Proteins co-purifying with FLAG-tagged Vps8F from Tetrahymena thermophila, compared with an untagged control

Tetrahymena thermophila encodes multiple paralogs of most subunits of CORVET, a six-subunit complex that tethers endosomal membranes. It has lost the related HOPS complex. Vps8, the CORVET-specific subunit, has six paralogs, and here the Vps8F version was FLAG-tagged at its endogenous locus and purified on anti-FLAG beads. Untagged CU428 cells are the control for proteins that stick to the beads.

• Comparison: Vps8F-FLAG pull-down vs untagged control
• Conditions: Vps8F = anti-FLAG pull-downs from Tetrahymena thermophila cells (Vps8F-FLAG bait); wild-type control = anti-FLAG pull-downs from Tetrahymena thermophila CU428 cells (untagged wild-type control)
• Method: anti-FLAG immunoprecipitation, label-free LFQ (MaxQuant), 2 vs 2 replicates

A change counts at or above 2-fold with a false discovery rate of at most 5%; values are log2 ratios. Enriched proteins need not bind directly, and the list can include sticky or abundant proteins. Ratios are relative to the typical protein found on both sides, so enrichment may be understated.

Of 201 proteins compared, 8 were enriched.

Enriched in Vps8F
• TTHERM_01082940, enzyme E2	+4.9, 2/2 agree

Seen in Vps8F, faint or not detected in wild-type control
• TTHERM_01205260, sorting-like protein	2/2 replicates
• TTHERM_00294740, amine-terminal region protein	2/2 replicates
• TTHERM_01141590, growth factor-beta receptor-associated protein, putative	2/2 replicates
• TTHERM_000077749, protein sorting-associated protein	2/2 replicates
• TTHERM_00292270, sorting protein, putative	2/2 replicates
• TTHERM_00323040, nucleotide-binding domain protein	2/2 replicates
• TTHERM_00623050	2/2 replicates

Vacuolar protein sorting factors and a Vps3-family TGF-beta receptor-associated protein are detected only with the bait, consistent with capture of a CORVET hexamer. A protein annotated as an E2 enzyme is strongly enriched, and a protein disulfide-isomerase is moderately enriched. The role of these two in the complex is not established.